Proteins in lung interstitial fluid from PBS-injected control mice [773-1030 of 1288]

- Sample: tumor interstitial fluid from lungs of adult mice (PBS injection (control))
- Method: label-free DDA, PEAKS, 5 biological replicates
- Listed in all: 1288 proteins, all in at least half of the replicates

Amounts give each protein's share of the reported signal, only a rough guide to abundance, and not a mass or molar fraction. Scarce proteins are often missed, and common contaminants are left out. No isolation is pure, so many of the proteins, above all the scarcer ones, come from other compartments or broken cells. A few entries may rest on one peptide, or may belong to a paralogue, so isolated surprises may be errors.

rank	gene_name	description	share (ppm)
773	Atxn10	Ataxin-10	16
774	Krt8	Keratin, type II cytoskeletal 8	16
775	Vps25	Vacuolar protein-sorting-associated protein 25	16
776	Anxa7	Annexin A7	16
777	Rap1b	Ras-related protein Rap-1b	16
778	Fgf1	Fibroblast growth factor 1	16
779	Ctsd	Cathepsin D	16
780	Rpl13a	Large ribosomal subunit protein uL13	16
781	Mob1a	MOB kinase activator 1A	16
782	Mob1b	MOB kinase activator 1B	16
783	Thop1	Thimet oligopeptidase	16
784	Serpina10	Protein Z-dependent protease inhibitor	16
785	Rpl30	Large ribosomal subunit protein eL30	16
786	Pdlim1	PDZ and LIM domain protein 1	16
787	Rps10	Small ribosomal subunit protein eS10	16
788	Arhgef1	Rho guanine nucleotide exchange factor 1	16
789	Actr1b	Beta-centractin	16
790	Hnrnpl	Heterogeneous nuclear ribonucleoprotein L	16
791	Atg3	Ubiquitin-like-conjugating enzyme ATG3	16
792	Qars1	Glutamine--tRNA ligase	16
793	Eif6	Eukaryotic translation initiation factor 6	16
794	Igfals	Insulin-like growth factor-binding protein complex acid labile subunit	16
795	F13a1	Coagulation factor XIII A chain	16
796	Ruvbl2	RuvB-like 2	16
797	Atp6v1g1	V-type proton ATPase subunit G 1	16
798	Serpina1a	Alpha-1-antitrypsin 1-1	15
799	Btf3l4	Transcription factor BTF3 homolog 4	15
800	Rab11b	Ras-related protein Rab-11B	15
801	Camk2d	Calcium/calmodulin-dependent protein kinase type II subunit delta	15
802	Man2c1	Alpha-mannosidase 2C1	15
803	Pygl	Glycogen phosphorylase, liver form	15
804	C4bpa	C4b-binding protein	15
805	Pcmt1	Protein-L-isoaspartate(D-aspartate) O-methyltransferase	15
806	Ap1b1	AP-1 complex subunit beta-1	15
807	Parp3	Protein mono-ADP-ribosyltransferase PARP3	15
808	Ide	Insulin-degrading enzyme	15
809	Pfas	Phosphoribosylformylglycinamidine synthase	15
810	Cyria	CYFIP-related Rac1 interactor A	15
811	Xpo1	Exportin-1	15
812	Tpp2	Tripeptidyl-peptidase 2	15
813	Cttn	Src substrate cortactin	15
814	Ap1g1	AP-1 complex subunit gamma-1	15
815	Rab5a	Ras-related protein Rab-5A	15
816	Map2k1	Dual specificity mitogen-activated protein kinase kinase 1	15
817	Gclm	Glutamate--cysteine ligase regulatory subunit	15
818	Hdlbp	Vigilin	15
819	Lpp	Lipoma-preferred partner homolog	15
820	Rpl11	Large ribosomal subunit protein uL5	15
821	Cpn1	Carboxypeptidase N catalytic chain	14
822	Comt	Catechol O-methyltransferase	14
823	Snx12	Sorting nexin-12	14
824	Renbp	N-acylglucosamine 2-epimerase	14
825	Npepl1	Probable aminopeptidase NPEPL1	14
826	Rpl15	Large ribosomal subunit protein eL15	14
827	Cygb	Cytoglobin	14
828	Arf4	ADP-ribosylation factor 4	14
829	Atg7	Ubiquitin-like modifier-activating enzyme ATG7	14
830	Acyp2	Acylphosphatase-2	14
831	Eloc	Elongin-C	14
832	Rpl10	Large ribosomal subunit protein uL16	14
833	Inpp1	Inositol polyphosphate 1-phosphatase	14
834	Vbp1	Prefoldin subunit 3	14
835	Rab18	Ras-related protein Rab-18	14
836	F10	Coagulation factor X	14
837	Ass1	Argininosuccinate synthase	14
838	Rhoc	Rho-related GTP-binding protein RhoC	14
839	Gpt	Alanine aminotransferase 1	14
840	Ctsb	Cathepsin B	14
841	Sub1	Activated RNA polymerase II transcriptional coactivator p15	14
842	Nae1	NEDD8-activating enzyme E1 regulatory subunit	14
843	Gbe1	1,4-alpha-glucan-branching enzyme	13
844	Mpi	Mannose-6-phosphate isomerase	13
845	Rpl18a	Large ribosomal subunit protein eL20	13
846	Ptbp1	Polypyrimidine tract-binding protein 1	13
847	Hspe1	10 kDa heat shock protein, mitochondrial	13
848	Scrn2	Secernin-2	13
849	Ruvbl1	RuvB-like 1	13
850	Vps26a	Vacuolar protein sorting-associated protein 26A	13
851	Shtn1	Shootin-1	13
852	Napsa	Napsin-A	13
853	Adss1	Adenylosuccinate synthetase isozyme 1	13
854	Phpt1	14 kDa phosphohistidine phosphatase	13
855	Enoph1	Enolase-phosphatase E1	13
856	Sult1d1	Sulfotransferase 1 family member D1	13
857	Spag9	C-Jun-amino-terminal kinase-interacting protein 4	13
858	Gps1	COP9 signalosome complex subunit 1	13
859	Nebl	LIM zinc-binding domain-containing Nebulette	13
860	Mdp1	Magnesium-dependent phosphatase 1	13
861	Prkaca	cAMP-dependent protein kinase catalytic subunit alpha	13
862	Pcbp2	Poly(rC)-binding protein 2	13
863	Pcna	Proliferating cell nuclear antigen	13
864	Icam1	Intercellular adhesion molecule 1	13
865	Pycr3	Pyrroline-5-carboxylate reductase 3	12
866	Adprs	ADP-ribosylhydrolase ARH3	12
867	Gsta2	Glutathione S-transferase A2	12
868	Osbp	Oxysterol-binding protein 1	12
869	Idi1	Isopentenyl-diphosphate Delta-isomerase 1	12
870	Chi3l1	Chitinase-3-like protein 1	12
871	Rpl10a	Large ribosomal subunit protein uL1	12
872	Sumo2	Small ubiquitin-related modifier 2	12
873	Ppm1b	Protein phosphatase 1B	12
874	Ppp1ca	Serine/threonine-protein phosphatase PP1-alpha catalytic subunit	12
875	Carmil1	F-actin-uncapping protein LRRC16A	12
876	Bcam	Basal cell adhesion molecule	12
877	Ube2v2	Ubiquitin-conjugating enzyme E2 variant 2	12
878	Bin1	Myc box-dependent-interacting protein 1	12
879	Cfd	Complement factor D	12
880	Rps26	Small ribosomal subunit protein eS26	12
881	Rps12	Small ribosomal subunit protein eS12	12
882	Hagh	Hydroxyacylglutathione hydrolase, mitochondrial	12
883	Btf3	Transcription factor BTF3	12
884	Sugt1	Protein SGT1 homolog	12
885	Prkg1	cGMP-dependent protein kinase 1	12
886	Gipc2	PDZ domain-containing protein GIPC2	11
887	Chmp4b	Charged multivesicular body protein 4b	11
888	Ube2m	NEDD8-conjugating enzyme Ubc12	11
889	Ahcyl2	Putative adenosylhomocysteinase 3	11
890	Csrp3	Cysteine and glycine-rich protein 3	11
891	Etf1	Eukaryotic peptide chain release factor subunit 1	11
892	Pir	Pirin	11
893	Phgdh	D-3-phosphoglycerate dehydrogenase	11
894	Dync1li1	Cytoplasmic dynein 1 light intermediate chain 1	11
895	Mapre2	Microtubule-associated protein RP/EB family member 2	11
896	Serpina3m	Serine protease inhibitor A3M	11
897	Septin9	Septin-9	11
898	Trappc3	Trafficking protein particle complex subunit 3	11
899	Nisch	Nischarin	11
900	L3hypdh	Trans-L-3-hydroxyproline dehydratase	11
901	Lifr	Leukemia inhibitory factor receptor	11
902	Pgm5	Phosphoglucomutase-like protein 5	11
903	Aimp2	Aminoacyl tRNA synthase complex-interacting multifunctional protein 2	11
904	Myg1	MYG1 exonuclease	11
905	Hspa2	Heat shock-related 70 kDa protein 2	11
906	Ptma	Prothymosin alpha	11
907	Glud1	Glutamate dehydrogenase 1, mitochondrial	11
908	Myo1c	Unconventional myosin-Ic	11
909	Plxdc2	Plexin domain-containing protein 2	11
910	Csde1	Cold shock domain-containing protein E1	11
911	Sbds	Ribosome maturation protein SBDS	11
912	Iars1	Isoleucine--tRNA ligase, cytoplasmic	11
913	Rab10	Ras-related protein Rab-10	11
914	Efemp1	EGF-containing fibulin-like extracellular matrix protein 1	10
915	Clip1	CAP-Gly domain-containing linker protein 1	10
916	Atp6v1c1	V-type proton ATPase subunit C 1	10
917	Yars1	Tyrosine--tRNA ligase, cytoplasmic	10
918	Ppp1r14a	Protein phosphatase 1 regulatory subunit 14A	10
919	Nherf1	Na(+)/H(+) exchange regulatory cofactor NHE-RF1	10
920	Dynll1	Dynein light chain 1, cytoplasmic	10
921	Tax1bp3	Tax1-binding protein 3	10
922	Arl3	ADP-ribosylation factor-like protein 3	10
923	Pdcd10	Programmed cell death protein 10	10
924	Nudt2	Bis(5'-nucleosyl)-tetraphosphatase [asymmetrical]	10
925	Nagk	N-acetyl-D-glucosamine kinase	10
926	Palld	Palladin	10
927	Ugdh	UDP-glucose 6-dehydrogenase	10
928	Tubb1	Tubulin beta-1 chain	10
929	Pmm2	Phosphomannomutase 2	10
930	Rpl9	Large ribosomal subunit protein uL6	9.9
931	Snca	Alpha-synuclein	9.9
932	Hnmt	Histamine N-methyltransferase	9.8
933	Apip	Methylthioribulose-1-phosphate dehydratase	9.8
934	Cul3	Cullin-3	9.8
935	Rock2	Rho-associated protein kinase 2	9.8
936	Ipo7	Importin-7	9.6
937	Prps2	Ribose-phosphate pyrophosphokinase 2	9.6
938	Gnpda2	Glucosamine-6-phosphate deaminase 2	9.6
939	Nedd4	E3 ubiquitin-protein ligase NEDD4	9.6
940	Nudt5	ADP-sugar pyrophosphatase	9.5
941	Ankrd44	Serine/threonine-protein phosphatase 6 regulatory ankyrin repeat subunit B	9.5
942	Cpq	Carboxypeptidase Q	9.4
943	Impdh2	Inosine-5'-monophosphate dehydrogenase 2	9.3
944	Nt5c2	Cytosolic purine 5'-nucleotidase	9.3
945	Ppp6c	Serine/threonine-protein phosphatase 6 catalytic subunit	9.2
946	Mup17	Major urinary protein 17	9.1
947	Rnf181	E3 ubiquitin-protein ligase RNF181	9.1
948	Rpl38	Large ribosomal subunit protein eL38	9.1
949	Chordc1	Cysteine and histidine-rich domain-containing protein 1	9
950	Farsa	Phenylalanine--tRNA ligase alpha subunit	9
951	Echs1	Enoyl-CoA hydratase, mitochondrial	9
952	Trim28	Transcription intermediary factor 1-beta	9
953	Hk1	Hexokinase-1	9
954	Gnai2	Guanine nucleotide-binding protein G(i) subunit alpha-2	9
955	Coro7	Coronin-7	8.9
956	Gmppa	Mannose-1-phosphate guanylyltransferase regulatory subunit alpha	8.9
957	Mapt	Microtubule-associated protein tau	8.9
958	Ddx19a	ATP-dependent RNA helicase DDX19A	8.9
959	Snx3	Sorting nexin-3	8.8
960	Cdc42bpg	Serine/threonine-protein kinase MRCK gamma	8.8
961	Hnrnpc	Heterogeneous nuclear ribonucleoproteins C1/C2	8.7
962	Acss2	Acetyl-coenzyme A synthetase, cytoplasmic	8.6
963	Mapk14	Mitogen-activated protein kinase 14	8.6
964	Trip10	Cdc42-interacting protein 4	8.6
965	Apoc2	Apolipoprotein C-II	8.6
966	Dapk2	Death-associated protein kinase 2	8.5
967	Nhlrc2	NHL repeat-containing protein 2	8.5
968	Abce1	ATP-binding cassette sub-family E member 1	8.4
969	Prkacb	cAMP-dependent protein kinase catalytic subunit beta	8.4
970	Nif3l1	NIF3-like protein 1	8.4
971	Uso1	General vesicular transport factor p115	8.4
972	Dynlrb1	Dynein light chain roadblock-type 1	8.3
973	Aox1	Aldehyde oxidase 1	8.3
974	Ube2i	SUMO-conjugating enzyme UBC9	8.2
975	Rabgap1	Rab GTPase-activating protein 1	8.2
976	Hebp1	Heme-binding protein 1	8.1
977	Uba6	Ubiquitin-like modifier-activating enzyme 6	8.1
978	Gnpda1	Glucosamine-6-phosphate deaminase 1	7.9
979	Lcat	Phosphatidylcholine-sterol acyltransferase	7.8
980	Ube2v1	Ubiquitin-conjugating enzyme E2 variant 1	7.8
981	St13	Hsc70-interacting protein	7.8
982	Rbm3	RNA-binding protein 3	7.7
983	Cacybp	Calcyclin-binding protein	7.7
984	Ciapin1	Anamorsin	7.7
985	Oxr1	Oxidation resistance protein 1	7.7
986	Add1	Alpha-adducin	7.7
987	Srsf2	Serine/arginine-rich splicing factor 2	7.6
988	Ctnna1	Catenin alpha-1	7.5
989	Rps18	Small ribosomal subunit protein uS13	7.5
990	Abi1	Abl interactor 1	7.5
991	Ptpn6	Tyrosine-protein phosphatase non-receptor type 6	7.4
992	Pls1	Plastin-1	7.4
993	Dctn3	Dynactin subunit 3	7.4
994	Casp8	Caspase-8	7.4
995	Ppm1a	Protein phosphatase 1A	7.3
996	Scrn3	Secernin-3	7.3
997	Ifi35	Interferon-induced 35 kDa protein homolog	7.3
998	Lzic	Protein LZIC	7.3
999	Arl1	ADP-ribosylation factor-like protein 1	7.2
1000	Rnase4	Ribonuclease 4	7.2
1001	Prune1	Exopolyphosphatase PRUNE1	7.2
1002	Adrm1	Proteasomal ubiquitin receptor ADRM1	7.1
1003	Hook3	Protein Hook homolog 3	7.1
1004	Tnks1bp1	182 kDa tankyrase-1-binding protein	7.1
1005	Aldh16a1	Aldehyde dehydrogenase family 16 member A1	7
1006	Usp9x	Ubiquitin carboxyl-terminal hydrolase 9X	7
1007	Eif4e	Eukaryotic translation initiation factor 4E	7
1008	Mbl1	Mannose-binding protein A	6.9
1009	Rpl27	Large ribosomal subunit protein eL27	6.9
1010	Rps17	Small ribosomal subunit protein eS17	6.9
1011	Arpin	Arpin	6.9
1012	Rab21	Ras-related protein Rab-21	6.8
1013	Selenop	Selenoprotein P	6.8
1014	Ppm1g	Protein phosphatase 1G	6.8
1015	Por	NADPH--cytochrome P450 reductase	6.7
1016	Saa4	Serum amyloid A-4 protein	6.7
1017	Ppp2ca	Serine/threonine-protein phosphatase 2A catalytic subunit alpha isoform	6.7
1018	Ap2a2	AP-2 complex subunit alpha-2	6.6
1019	Pdia4	Protein disulfide-isomerase A4	6.6
1020	Fbln1	Fibulin-1	6.6
1021	Pfdn1	Prefoldin subunit 1	6.6
1022	Eif1	Eukaryotic translation initiation factor 1	6.5
1023	Galk2	N-acetylgalactosamine kinase	6.5
1024	Lgalsl	Galectin-related protein	6.4
1025	Cops7a	COP9 signalosome complex subunit 7a	6.4
1026	Hpcal1	Hippocalcin-like protein 1	6.4
1027	Ube2o	(E3-independent) E2 ubiquitin-conjugating enzyme UBE2O	6.4
1028	Gmps	GMP synthase [glutamine-hydrolyzing]	6.3
1029	Apex1	DNA repair nuclease/redox regulator APEX1	6.3
1030	Msra	Mitochondrial peptide methionine sulfoxide reductase	6.3